Pyridoxal 5'-phosphate synthase subunit Pdx1 (pdx1), Plasmodium falciparum

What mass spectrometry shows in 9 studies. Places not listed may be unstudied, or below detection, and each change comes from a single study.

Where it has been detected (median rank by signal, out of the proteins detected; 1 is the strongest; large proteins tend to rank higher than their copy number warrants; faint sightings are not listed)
- stage V gametocytes; no. 48 of 2300 (1 study)
- ookinetes; no. 41 of 1400 (1 study)
- cultured cells; no. 110 of 3500 (3 studies, 42 to 150)
- asexual blood stage (Plasmodium falciparum with Homo sapiens); no. 150 of 5900 (1 study)
- gametocytes; no. 360 of 3300 (2 studies, 97 to 620)

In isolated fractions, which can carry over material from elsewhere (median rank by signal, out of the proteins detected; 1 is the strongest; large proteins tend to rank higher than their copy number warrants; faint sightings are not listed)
- gametocytes, 35-45% sucrose fraction; no. 250 of 1700 (1 study)
- gametocytes, 45-60% sucrose fraction; no. 270 of 1700 (1 study)
- gametocytes, 25-35% sucrose fraction; no. 280 of 1600 (1 study)

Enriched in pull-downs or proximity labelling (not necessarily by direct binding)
- anti-HA immunoprecipitates from Plasmodium falciparum DiCre clone II3 parasites in human erythrocytes at 16 h post-invasion; PfAP2-P-3HA pull-down vs control pull-down: 3.9× (n=3)